Title: NCU09089, 40S ribosomal protein S30, Neurospora crassa [V5INR8]

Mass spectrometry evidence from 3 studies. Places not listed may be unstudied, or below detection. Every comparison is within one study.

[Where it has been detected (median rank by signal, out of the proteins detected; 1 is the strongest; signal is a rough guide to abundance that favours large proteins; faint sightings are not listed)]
cultured cells: #540 of 3200 (2 studies, 530 to 550)
mycelium: #1500 of 3600 (1 study)
conidia: #2000 of 3600 (1 study)